Uncharacterized protein C12G12.12 (SPAC12G12.12), Schizosaccharomyces pombe

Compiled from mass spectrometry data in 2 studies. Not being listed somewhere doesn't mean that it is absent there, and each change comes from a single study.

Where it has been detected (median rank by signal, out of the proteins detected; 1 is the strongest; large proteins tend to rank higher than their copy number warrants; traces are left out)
• cultured cells  rank 1900 of 3600 (1 study)

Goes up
• phosphate-free medium for 8 h vs before starvation [Schizosaccharomyces pombe whole-cell lysates]: 1.5-fold
• phosphate-free medium for 12 h vs before starvation [Schizosaccharomyces pombe whole-cell lysates]: 1.6-fold
• phosphate-free medium for 24 h vs before starvation [Schizosaccharomyces pombe whole-cell lysates]: 1.7-fold